# Map2k4 Dual specificity mitogen-activated protein kinase kinase 4, Mus musculus (entries 1 to 172 of 345)

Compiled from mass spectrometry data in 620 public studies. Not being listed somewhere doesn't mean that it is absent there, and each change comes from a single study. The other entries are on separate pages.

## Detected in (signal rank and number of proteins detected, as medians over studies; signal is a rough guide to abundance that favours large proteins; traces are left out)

* midbrain	rank 530 of 5100 (1 study)
* cultured hippocampal neurons	rank 700 of 4400 (1 study)
* germinal vesicle oocytes	rank 670 of 3800 (2 studies, 580 to 760)
* prefrontal cortex	rank 870 of 5600 (4 studies, 770 to 1200)
* late 2-cell embryo	rank 870 of 5200 (2 studies, 760 to 980)
* MII oocytes	rank 890 of 5200 (3 studies, 880 to 1200)
* corpus callosum	rank 930 of 5100 (2 studies, 740 to 1100)
* frontal cortex	rank 860 of 4200 (3 studies, 680 to 870)
* spinal cord	rank 770 of 3300 (5 studies, 580 to 920)
* striatum	rank 980 of 5100 (9 studies, middle half 770 to 1200)
* thalamus	rank 990 of 5200 (2 studies, 970 to 1000)
* late 1-cell embryo	rank 1000 of 5200 (2 studies, 800 to 1200)
* hippocampus	rank 920 of 4200 (45 studies, middle half 870 to 1100)
* dentate gyrus	rank 890 of 3800 (2 studies, 720 to 1100)
* cerebral cortex	rank 980 of 4500 (15 studies, middle half 910 to 1300)
* oocytes	rank 790 of 2800 (6 studies, 560 to 2300)
* subcutaneous adipose tissue	rank 1400 of 8700 (1 study)
* nucleus accumbens	rank 890 of 3400 (2 studies, 750 to 1000)
* brain	rank 1000 of 4400 (45 studies, middle half 900 to 1500)
* podocytes	rank 1300 of 7400 (1 study)
* morula	rank 940 of 3500 (2 studies, 900 to 980)
* olfactory bulb	rank 960 of 3600 (3 studies, 740 to 1300)
* peripheral nerve	rank 880 of 2900 (1 study)
* 2-cell embryo	rank 710 of 1800 (2 studies, 700 to 710)
* 1-cell embryo	rank 740 of 2000 (2 studies, 720 to 760)
* 4-cell embryo	rank 710 of 1700 (4 studies, 670 to 820)
* metaphase II oocytes	rank 700 of 1600 (1 study)
* oocytes and preimplantation embryos	rank 890 of 2600 (1 study)
* brainstem	rank 1200 of 5000 (2 studies, 950 to 1500)
* hypothalamus	rank 1300 of 5000 (8 studies, middle half 1100 to 1500)
* 8-cell embryo	rank 780 of 1900 (4 studies, 660 to 860)
* E0771 cells	rank 1400 of 6000 (1 study)
* activated B cells	rank 1600 of 7800 (2 studies, 1500 to 1600)
* sciatic nerve	rank 1300 of 5500 (6 studies, 1100 to 1700)
* gastrocnemius muscle	rank 1000 of 3100 (6 studies, 780 to 1200)
* muscle	rank 1100 of 3500 (2 studies, 1000 to 1100)
* cortical astrocytes	rank 1500 of 6500 (1 study)
* hippocampal CA pyramidal cell layer	rank 1100 of 3800 (1 study)
* hippocampal neurons	rank 1600 of 7300 (2 studies, 1400 to 1800)
* skeletal muscle	rank 1100 of 3600 (13 studies, middle half 1000 to 1400)
* heart left ventricle	rank 1300 of 4600 (4 studies, 1000 to 1600)
* rectus femoris muscle	rank 980 of 2700 (1 study)
* cortico-hippocampal neurons	rank 1200 of 3800 (1 study)
* bone marrow	rank 1500 of 6200 (3 studies, 1200 to 2900)
* B16 cells	rank 1400 of 5600 (1 study)
* cortex	rank 970 of 2500 (5 studies, 140 to 1100)
* extensor digitorum longus muscle	rank 1100 of 3400 (2 studies, 820 to 1400)
* glomeruli	rank 1900 of 9700 (1 study)
* synovial fluid cells	rank 1100 of 3100 (1 study)
* spinal cord neural stem cells	rank 1500 of 5400 (1 study)
* spinal cord stem cell cultures	rank 1400 of 4900 (1 study)
* blood myeloid cells	rank 1600 of 6000 (1 study)
* dorsal root ganglion	rank 1800 of 7900 (3 studies, 1200 to 2000)
* diaphragm	rank 1600 of 6100 (1 study)
* large intestine	rank 1800 of 7300 (1 study)
* cerebellum	rank 1200 of 3600 (11 studies, middle half 1100 to 1400)
* quadriceps muscle	rank 1200 of 3100 (3 studies, 1100 to 1700)
* tenocytes	rank 1700 of 6200 (1 study)
* embryo head	rank 1800 of 7400 (1 study)
* Hoxb8-derived neutrophils	rank 1300 of 3900 (1 study)
* right atrium	rank 1600 of 5500 (2 studies, 1400 to 1800)
* flexor digitorum brevis muscle	rank 890 of 1700 (1 study)
* pericytes	rank 1500 of 5000 (1 study)
* intestinal crypts	rank 1400 of 4100 (1 study)
* B16-F10 cells	rank 1900 of 7400 (1 study)
* Hoxb8-derived macrophages	rank 1600 of 5100 (2 studies, 1300 to 1800)
* skin fibroblasts	rank 1600 of 5400 (1 study)
* Ba/F3 cells	rank 1600 of 4900 (3 studies, 1100 to 2200)
* left atrium	rank 1600 of 5300 (2 studies, 1500 to 1800)
* ventral tegmental area	rank 1300 of 3200 (1 study)
* medial prefrontal cortex	rank 1100 of 2400 (1 study)
* cardiac outflow tract	rank 1800 of 6200 (1 study)
* LLC cells	rank 1700 of 5500 (1 study)
* embryonic fibroblasts	rank 1800 of 6400 (21 studies, middle half 1500 to 2400)
* soleus muscle	rank 1600 of 4500 (6 studies, 920 to 2100)
* dentate gyrus granule cell layer	rank 1400 of 3700 (1 study)
* forebrain	rank 1600 of 4700 (2 studies, 770 to 2400)
* blastocyst	rank 1500 of 4300 (4 studies, 1400 to 1800)
* gonadal adipose tissue	rank 1900 of 6400 (1 study)
* visceral adipose tissue	rank 1900 of 6300 (2 studies, 1600 to 2200)
* embryonic cerebral cortex	rank 1800 of 6200 (2 studies, 1600 to 2100)
* bone marrow neutrophils	rank 1500 of 4000 (3 studies, 1200 to 2100)
* small intestine	rank 1800 of 6000 (2 studies, 1200 to 2500)
* pancreas	rank 2000 of 7000 (3 studies, 1700 to 2800)
* forebrain excitatory neurons	rank 1600 of 4700 (1 study)
* anterior presomitic mesoderm	rank 2100 of 7500 (1 study)
* liver sinusoidal endothelial cells	rank 2000 of 6500 (1 study)
* left ventricle	rank 1700 of 4800 (5 studies, 1300 to 2500)
* spinal cord macrophages	rank 2200 of 8400 (1 study)
* neural progenitor cells	rank 1700 of 4600 (2 studies, 1500 to 1900)
* lung adenocarcinoma cells	rank 1800 of 5500 (1 study)
* primary neurons	rank 2400 of 9200 (1 study)
* lung neutrophils	rank 1600 of 4000 (2 studies, 870 to 2400)
* somites	rank 2200 of 7500 (1 study)
* paw skin	rank 2100 of 6900 (2 studies, 1700 to 2600)
* cultured microglia	rank 2200 of 7000 (1 study)
* muscle-tendon junction	rank 1500 of 3400 (1 study)
* heart	rank 1600 of 4000 (26 studies, middle half 1500 to 2000)
* motor cortex	rank 1200 of 2100 (1 study)
* gastruloids	rank 1800 of 5000 (1 study)
* posterior presomitic mesoderm	rank 2200 of 7400 (1 study)
* lymph node T cells	rank 2200 of 7000 (1 study)
* granulosa cells	rank 1500 of 3200 (1 study)
* primary myoblasts	rank 2000 of 6000 (1 study)
* LM3 cells	rank 2000 of 5800 (1 study)
* cancer-associated fibroblasts	rank 2000 of 5500 (1 study)
* mammary tumor cells	rank 1400 of 2700 (1 study)
* lung	rank 2100 of 6300 (15 studies, middle half 1500 to 2900)
* small cell lung cancer cells	rank 2000 of 5700 (1 study)
* testis	rank 2200 of 6600 (6 studies, 1300 to 3500)
* bone marrow inflammatory monocytes	rank 2200 of 6700 (1 study)
* blood basophils	rank 1600 of 3700 (1 study)
* induced regulatory T cells	rank 1700 of 3800 (1 study)
* liver endothelial cells	rank 1700 of 4100 (1 study)
* right ventricle	rank 1900 of 4900 (3 studies, 1400 to 2400)
* lens fiber cells	rank 1300 of 2300 (1 study)
* blood progenitor cells	rank 2500 of 8300 (1 study)
* nucleus pulposus	rank 1800 of 4300 (1 study)
* bone marrow-derived macrophages	rank 2200 of 6200 (7 studies, 1900 to 2900)
* tibialis anterior muscle	rank 1200 of 2000 (3 studies, 950 to 1400)
* mixed forebrain culture	rank 1600 of 3300 (1 study)
* spleen T cells	rank 1600 of 3300 (1 study)
* lens	rank 1600 of 3100 (2 studies, 1500 to 1600)
* cortical neurons	rank 2100 of 5500 (7 studies, 1100 to 3500)
* B cells	rank 2300 of 6800 (2 studies, 2100 to 2500)
* thoracic aorta	rank 2500 of 7900 (1 study)
* C2C12 myotubes	rank 1700 of 3800 (3 studies, 1200 to 3500)
* bEnd.3 cells	rank 2100 of 5300 (2 studies, 1900 to 2200)
* thymus	rank 2500 of 7800 (3 studies, 2000 to 3500)
* neuroblastoma tumor	rank 2600 of 8200 (2 studies, 2000 to 3100)
* MPC3 cells	rank 1400 of 2500 (1 study)
* colon	rank 2200 of 6100 (6 studies, 2000 to 3800)
* Hepa 1-6 cells	rank 2200 of 6100 (2 studies, 2000 to 2400)
* gastric epithelial cells	rank 1900 of 4400 (1 study)
* lung tumor	rank 2000 of 5000 (2 studies, 1900 to 2200)
* kidney glomerulus	rank 2700 of 8800 (1 study)
* colon (Mus musculus with Citrobacter rodentium)	rank 2000 of 4700 (1 study)
* bone marrow-derived dendritic cells	rank 1600 of 3200 (1 study)
* brown adipose tissue	rank 2200 of 5700 (4 studies, 1400 to 3200)
* Th2 cells	rank 2400 of 7200 (2 studies, 2100 to 2800)
* stomach	rank 2500 of 7700 (3 studies, 1500 to 3100)
* lung tumor-derived cells	rank 1200 of 1800 (1 study)
* BMA3.1A7 cells	rank 2200 of 5500 (1 study)
* colon epithelial cells	rank 2400 of 6800 (3 studies, 1800 to 2700)
* spleen	rank 2400 of 6600 (11 studies, middle half 1900 to 2800)
* CD8+ T cells	rank 2400 of 6700 (11 studies, middle half 2100 to 2800)
* MH22a cells	rank 2400 of 6300 (1 study)
* KPK cells	rank 1800 of 3700 (1 study)
* Purkinje cells	rank 1500 of 2600 (1 study)
* abscess interface (Mus musculus with Staphylococcus aureus)	rank 1400 of 2200 (1 study)
* reticulocytes	rank 1300 of 2000 (1 study)
* kidney tubules	rank 2400 of 6600 (1 study)
* embryo	rank 2200 of 5400 (2 studies, 1800 to 2700)
* back skin	rank 1800 of 3600 (1 study)
* head	rank 2300 of 5800 (1 study)
* lung fibroblasts	rank 2600 of 7100 (1 study)
* peritoneal macrophages	rank 2500 of 6800 (1 study)
* iKras PDAC cells	rank 2200 of 5100 (1 study)
* cecum	rank 2000 of 4200 (1 study)
* triceps brachii muscle	rank 1400 of 2000 (1 study)
* retina	rank 2200 of 4800 (9 studies, middle half 1900 to 2200)
* glomerulus	rank 2400 of 6100 (3 studies, 2200 to 3600)
* cytotoxic T cells	rank 2500 of 6600 (5 studies, 2000 to 2600)
* CD4+ T cells	rank 2600 of 7100 (7 studies, 2300 to 3000)
* immortalized bone marrow-derived macrophages	rank 2000 of 3900 (4 studies, 1100 to 2900)
* NIH-3T3 cells	rank 2300 of 5300 (6 studies, 2100 to 3000)
* cortical neurons (Mus musculus with West Nile virus)	rank 2200 of 4800 (1 study)
* hematopoietic progenitor cells	rank 2600 of 6600 (1 study)
* NSC-34 cells	rank 2500 of 6300 (1 study)
* cardiac endothelial cells	rank 1500 of 2100 (1 study)
* forepaw	rank 1900 of 3500 (1 study)
* C2C12 cells	rank 2500 of 6100 (2 studies, 2400 to 2600)